Sus scrofa Ubiquitin conjugating enzyme E2 K (UBE2K)

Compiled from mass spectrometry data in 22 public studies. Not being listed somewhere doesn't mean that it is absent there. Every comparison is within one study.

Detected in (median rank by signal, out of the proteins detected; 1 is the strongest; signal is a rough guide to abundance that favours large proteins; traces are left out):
artery — #500 of 2100 (1 study)
pancreatic ductal organoids — #1000 of 8300 (1 study)
skeletal muscle — #630 of 3000 (1 study)
pituitary gland — #1300 of 6400 (1 study)
oocytes — #660 of 1700 (1 study)
longissimus dorsi muscle — #1300 of 5100 (1 study)
lung — #1300 of 4200 (2 studies, 930 to 1600)
pancreas — #1600 of 6500 (2 studies, 1500 to 1700)
caudate nucleus — #1500 of 5100 (1 study)
cerebral cortex — #1600 of 4600 (1 study)
airway leukocytes — #1200 of 2400 (1 study)
lung — #1800 of 4600 (1 study)
liver — #2000 of 5600 (1 study)
endometrium — #2000 of 5100 (1 study)
heart left ventricle — #1600 of 3500 (1 study)
lung upper lobe — #1500 of 2900 (1 study)
lung lower lobe — #1600 of 3200 (1 study)
fermented sausage (Sus scrofa with Lactococcus lactis) — #1300 of 1900 (1 study)
peripheral blood mononuclear cells — #1600 of 2800 (1 study)
jejunum — #1900 of 3500 (1 study)
heart — #1600 of 2400 (1 study)
stomach pylorus — #1800 of 3000 (1 study)
ileum — #1900 of 3300 (1 study)
distal colon — #2000 of 3200 (1 study)
cecum — #2200 of 3500 (1 study)
proximal colon — #2200 of 3500 (1 study)
anterior pituitary cells — #3500 of 6400 (1 study)
granulosa cells — #2800 of 4300 (1 study)

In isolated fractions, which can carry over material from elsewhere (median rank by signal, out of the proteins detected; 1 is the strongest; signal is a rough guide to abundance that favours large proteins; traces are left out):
artery, decellularized extracellular matrix — #550 of 2400 (1 study)

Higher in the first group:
6 months vs 0 months old, large-body Lijiang pigs — longissimus dorsi muscle of large-body Lijiang pigs — 1.6x (n=3)
6 months vs 0 months old, small-body Lijiang pigs — longissimus dorsi muscle of small-body Lijiang pigs — 1.7x (n=3)

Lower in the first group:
Duchenne muscular dystrophy model (DMD exon 52 deletion) vs wild type — skeletal muscle (tibialis cranialis) of 3.5-month-old pigs — 1.6x (n=3)